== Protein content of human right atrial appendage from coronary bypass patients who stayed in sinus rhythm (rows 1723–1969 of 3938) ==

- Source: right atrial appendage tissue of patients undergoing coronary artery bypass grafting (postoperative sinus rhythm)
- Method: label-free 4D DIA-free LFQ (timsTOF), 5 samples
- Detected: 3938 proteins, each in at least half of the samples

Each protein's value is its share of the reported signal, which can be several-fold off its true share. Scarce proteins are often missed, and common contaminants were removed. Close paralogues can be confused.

symbol,description,amount (ppm)
TM7SF2,Delta(14)-sterol reductase TM7SF2,58
BDH2,Dehydrogenase/reductase SDR family member 6,58
MRPS25,Small ribosomal subunit protein mS25,58
NAXD,ATP-dependent (S)-NAD(P)H-hydrate dehydratase,58
PYROXD2,Pyridine nucleotide-disulfide oxidoreductase domain-containing protein 2,58
RAD23B,UV excision repair protein RAD23 homolog B,58
RUVBL2,RuvB-like 2,58
EFEMP2,EGF-containing fibulin-like extracellular matrix protein 2,58
NEK7,Serine/threonine-protein kinase Nek7,58
LAMTOR1,Ragulator complex protein LAMTOR1,58
QARS1,Glutamine--tRNA ligase,58
RBP1,Retinol-binding protein 1,58
BPNT1,"3'(2'),5'-bisphosphate nucleotidase 1",58
SDCBP,Syntenin-1,58
FAM120A,Constitutive coactivator of PPAR-gamma-like protein 1,57
KHSRP,Far upstream element-binding protein 2,57
MPV17,Mitochondrial inner membrane protein Mpv17,57
CA2,Carbonic anhydrase 2,57
CD44,CD44 antigen,57
FILIP1,Filamin-A-interacting protein 1,57
COASY,Bifunctional coenzyme A synthase,57
LARS1,"Leucine--tRNA ligase, cytoplasmic",57
TAPBP,Tapasin,57
C8orf82,UPF0598 protein C8orf82,57
MSRB2,"Methionine-R-sulfoxide reductase B2, mitochondrial",57
DBN1,Drebrin,57
DNAJB4,DnaJ homolog subfamily B member 4,57
RPS17,Small ribosomal subunit protein eS17,57
RAB1B/RAB1C,Ras-related protein Rab-1B,57
MRPS27,Small ribosomal subunit protein mS27,57
COLGALT1,Procollagen galactosyltransferase 1,57
PHGDH,D-3-phosphoglycerate dehydrogenase,57
SRP68,Signal recognition particle subunit SRP68,57
PPP1R12A,Protein phosphatase 1 regulatory subunit 12A,57
FOLR2,Folate receptor beta,57
COMTD1,Catechol O-methyltransferase domain-containing protein 1,56
DNAJB6,DnaJ homolog subfamily B member 6,56
PDXK,Pyridoxal kinase,56
C2,Complement C2,56
UBTF,Nucleolar transcription factor 1,56
ARPC1B,Actin-related protein 2/3 complex subunit 1B,56
PSMD4,26S proteasome non-ATPase regulatory subunit 4,56
ACSL4,Long-chain-fatty-acid--CoA ligase 4,56
PTGR3,Prostaglandin reductase 3,56
SMPX,Small muscular protein,56
MRPS5,Small ribosomal subunit protein uS5m,56
NEGR1,Neuronal growth regulator 1,56
EIF3A,Eukaryotic translation initiation factor 3 subunit A,56
SNRPN/SNRPB,Small nuclear ribonucleoprotein-associated protein N,56
MECR,"Enoyl-[acyl-carrier-protein] reductase, mitochondrial",56
STAT3,Signal transducer and activator of transcription 3,56
NCEH1,Neutral cholesterol ester hydrolase 1,55
EPS15L1,Epidermal growth factor receptor substrate 15-like 1,55
CPT2,"Carnitine O-palmitoyltransferase 2, mitochondrial",55
TFAM,"Transcription factor A, mitochondrial",55
PLVAP,Plasmalemma vesicle-associated protein,55
RPL31,Large ribosomal subunit protein eL31,55
PRKAB2,5'-AMP-activated protein kinase subunit beta-2,55
PFDN4,Prefoldin subunit 4,55
GORASP2,Golgi reassembly-stacking protein 2,55
FLOT2,Flotillin-2,55
OXSR1,Serine/threonine-protein kinase OSR1,55
LSS,Lanosterol synthase,55
SNRPF,Small nuclear ribonucleoprotein F,55
GLG1,Golgi apparatus protein 1,55
OSBP,Oxysterol-binding protein 1,54
CYGB,Cytoglobin,54
UBE2I,SUMO-conjugating enzyme UBC9,54
NFIC,Nuclear factor 1 C-type,54
KLC1,Kinesin light chain 1,54
AIMP1,Aminoacyl tRNA synthase complex-interacting multifunctional protein 1,54
TARS1,"Threonine--tRNA ligase 1, cytoplasmic",54
USP9X,Ubiquitin carboxyl-terminal hydrolase 9X,54
RAB12,Ras-related protein Rab-12,54
FKBP8,Peptidyl-prolyl cis-trans isomerase FKBP8,54
NUDC,Nuclear migration protein nudC,54
RPS26/RPS26P11,Small ribosomal subunit protein eS26,54
CTNND1,Catenin delta-1,54
SPRYD4,SPRY domain-containing protein 4,54
CNP,"2',3'-cyclic-nucleotide 3'-phosphodiesterase",54
PPP3R1,Calcineurin subunit B type 1,54
APOD,Apolipoprotein D,54
TYMP,Thymidine phosphorylase,54
TSG101,Tumor susceptibility gene 101 protein,54
SEPTIN10,Septin-10,54
TRMT10C,tRNA methyltransferase 10 homolog C,54
KDSR,3-ketodihydrosphingosine reductase,53
PLAC9,Placenta-specific protein 9,53
EBP,"3-beta-hydroxysteroid-Delta(8),Delta(7)-isomerase",53
FSCN1,Fascin,53
ANP32B,Acidic leucine-rich nuclear phosphoprotein 32 family member B,53
KPNA3,Importin subunit alpha-4,53
DMAC2L,"ATP synthase subunit s, mitochondrial",53
MFN1,Mitofusin-1,53
VTA1,Vacuolar protein sorting-associated protein VTA1 homolog,53
IARS1,"Isoleucine--tRNA ligase, cytoplasmic",53
ATP6V0D1,V-type proton ATPase subunit d 1,53
PMPCA,Mitochondrial-processing peptidase subunit alpha,53
MTIF2,"Translation initiation factor IF-2, mitochondrial",53
IQGAP2,Ras GTPase-activating-like protein IQGAP2,53
PURB,Transcriptional regulator protein Pur-beta,53
SNX5,Sorting nexin-5,53
CPNE1,Copine-1,53
CD14,Monocyte differentiation antigen CD14,52
PIN1,Peptidyl-prolyl cis-trans isomerase NIMA-interacting 1,52
RCN1,Reticulocalbin-1,52
PNPT1,"Polyribonucleotide nucleotidyltransferase 1, mitochondrial",52
SNX6,Sorting nexin-6,52
EIF4B,Eukaryotic translation initiation factor 4B,52
FARSA,Phenylalanine--tRNA ligase alpha subunit,52
EIF4G1,Eukaryotic translation initiation factor 4 gamma 1,52
WDR77,Methylosome protein WDR77,52
PRPSAP2,Phosphoribosyl pyrophosphate synthase-associated protein 2,52
NOMO3/NOMO2,BOS complex subunit NOMO3,52
PSMB10,Proteasome subunit beta type-10,52
VPS13C,Intermembrane lipid transfer protein VPS13C,52
NAGK,N-acetyl-D-glucosamine kinase,52
CUL4A,Cullin-4A,52
TRIM28,Transcription intermediary factor 1-beta,52
TXNDC17,Thioredoxin domain-containing protein 17,52
ARF6,ADP-ribosylation factor 6,52
SARS1,"Serine--tRNA ligase, cytoplasmic",52
VPS16,Vacuolar protein sorting-associated protein 16 homolog,52
MRPS9,Small ribosomal subunit protein uS9m,52
CNOT3,CCR4-NOT transcription complex subunit 3,51
CORO1A,Coronin-1A,51
C6,Complement component C6,51
EIF3I,Eukaryotic translation initiation factor 3 subunit I,51
GOSR2,Golgi SNAP receptor complex member 2,51
NSDHL,"Sterol-4-alpha-carboxylate 3-dehydrogenase, decarboxylating",51
ARL3,ADP-ribosylation factor-like protein 3,51
LAMP1,Lysosome-associated membrane glycoprotein 1,51
HARS2,"Histidine--tRNA ligase, mitochondrial",51
MYDGF,Myeloid-derived growth factor,51
MACROH2A2,Core histone macro-H2A.2,51
UBE2M,NEDD8-conjugating enzyme Ubc12,51
CORO1C,Coronin-1C,51
PDGFRB,Platelet-derived growth factor receptor beta,51
DHX15,ATP-dependent RNA helicase DHX15,51
GJA5,Gap junction alpha-5 protein,51
CFHR5,Complement factor H-related protein 5,51
SERPINA4,Kallistatin,51
PABPC1/PABPC3,Polyadenylate-binding protein 1,51
SLPI,Antileukoproteinase,51
HMGCL,"Hydroxymethylglutaryl-CoA lyase, mitochondrial",51
ANG,Angiogenin,51
ATP6V1E1,V-type proton ATPase subunit E 1,51
C8B,Complement component C8 beta chain,51
DNAJC5,DnaJ homolog subfamily C member 5,50
TBCB,Tubulin-folding cofactor B,50
AGO2,Protein argonaute-2,50
ARHGAP17,Rho GTPase-activating protein 17,50
ISCA1,"Iron-sulfur cluster assembly 1 homolog, mitochondrial",50
CZIB,CXXC motif containing zinc binding protein,50
KPNA6/KPNA5,Importin subunit alpha-7,50
DPP4,Dipeptidyl peptidase 4,50
SFRP1,Secreted frizzled-related protein 1,50
PGM2,Phosphopentomutase,50
ZYX,Zyxin,50
C1QA,Complement C1q subcomponent subunit A,50
EMC3,ER membrane protein complex subunit 3,50
LAMTOR2,Ragulator complex protein LAMTOR2,50
MRPS14,Small ribosomal subunit protein uS14m,50
PBXIP1,Pre-B-cell leukemia transcription factor-interacting protein 1,50
XPO1,Exportin-1,50
PLCXD3,PI-PLC X domain-containing protein 3,49
ME3,"NADP-dependent malic enzyme, mitochondrial",49
SEPTIN9,Septin-9,49
ARMT1,Damage-control phosphatase ARMT1,49
THNSL1,Threonine synthase-like 1,49
MRAS,Ras-related protein M-Ras,49
NUCB2,Nucleobindin-2,49
CNN2,Calponin-2,49
DHRS4,Dehydrogenase/reductase SDR family member 4,49
RALY,RNA-binding protein Raly,49
TMEM14C,Transmembrane protein 14C,49
EXOG,"Nuclease EXOG, mitochondrial",49
HCCS,Holocytochrome c-type synthase,49
G3BP1,Ras GTPase-activating protein-binding protein 1,49
MRPS17,Small ribosomal subunit protein uS17m,49
PEF1,Peflin,49
HNRNPA0,Heterogeneous nuclear ribonucleoprotein A0,49
SAA4,Serum amyloid A-4 protein,49
STRN,Striatin,49
MAPK3,Mitogen-activated protein kinase 3,49
RAB5A,Ras-related protein Rab-5A,49
TIMM44,Mitochondrial import inner membrane translocase subunit TIM44,49
POF1B,Protein POF1B,49
EXOC6B,Exocyst complex component 6B,49
ITGAV,Integrin alpha-V,49
COPS8,COP9 signalosome complex subunit 8,49
DHRS7B,Dehydrogenase/reductase SDR family member 7B,48
SCN7A,Sodium channel protein type 7 subunit alpha,48
KLHL41,Kelch-like protein 41,48
CMAS,N-acylneuraminate cytidylyltransferase,48
VBP1,Prefoldin subunit 3,48
RPA3,Replication protein A 14 kDa subunit,48
AHSA1,Activator of 90 kDa heat shock protein ATPase homolog 1,48
MAP7D1,MAP7 domain-containing protein 1,48
CTNNBL1,Beta-catenin-like protein 1,48
PALM2AKAP2,PALM2-AKAP2 fusion protein,48
ISYNA1,Inositol-3-phosphate synthase 1,48
TOMM40L,Mitochondrial import receptor subunit TOM40B,48
PTER,N-acetyltaurine hydrolase,48
SF3A1,Splicing factor 3A subunit 1,48
ACLY,ATP-citrate synthase,48
MAGOH/MAGOHB,Protein mago nashi homolog,48
TARDBP,TAR DNA-binding protein 43,48
MSRA,Mitochondrial peptide methionine sulfoxide reductase,48
METAP1,Methionine aminopeptidase 1,48
PSPC1,Paraspeckle component 1,48
OAT,"Ornithine aminotransferase, mitochondrial",48
UBE2K,Ubiquitin-conjugating enzyme E2 K,48
FKBP4,Peptidyl-prolyl cis-trans isomerase FKBP4,47
SERPINB9,Serpin B9,47
TMOD2,Tropomodulin-2,47
LRRC59,Leucine-rich repeat-containing protein 59,47
BCKDK,Branched-chain alpha-ketoacid dehydrogenase kinase,47
GNB4,Guanine nucleotide-binding protein subunit beta-4,47
CTTN,Src substrate cortactin,47
GALK1,Galactokinase,47
SERINC1,Serine incorporator 1,47
PPP1R12C,Protein phosphatase 1 regulatory subunit 12C,47
RPL27,Large ribosomal subunit protein eL27,47
NQO2,Ribosyldihydronicotinamide dehydrogenase [quinone],47
CMC2,COX assembly mitochondrial protein 2 homolog,47
HAPLN1,Hyaluronan and proteoglycan link protein 1,47
PPM1K,Protein phosphatase Mn(2+)-dependent 1K,47
PSMD9,26S proteasome non-ATPase regulatory subunit 9,47
HUWE1,E3 ubiquitin-protein ligase HUWE1,47
TOM1L2,TOM1-like protein 2,47
PML,Protein PML,47
CPQ,Carboxypeptidase Q,47
CRYL1,Lambda-crystallin homolog,46
RPL36,Large ribosomal subunit protein eL36,46
U2AF2,Splicing factor U2AF 65 kDa subunit,46
BCO2,"Carotenoid-cleaving dioxygenase, mitochondrial",46
MOB4,MOB-like protein phocein,46
SPTBN2,"Spectrin beta chain, non-erythrocytic 2",46
EIF1AY,"Eukaryotic translation initiation factor 1A, Y-chromosomal",46
SPG7,Mitochondrial inner membrane m-AAA protease component paraplegin,46
TXNDC12,Thioredoxin domain-containing protein 12,46
PTGR1,Prostaglandin reductase 1,46
COPE,Coatomer subunit epsilon,46
TIMM23/TIMM23B,Mitochondrial import inner membrane translocase subunit Tim23,46
TMX1,Thioredoxin-related transmembrane protein 1,46
MAP1S,Microtubule-associated protein 1S,46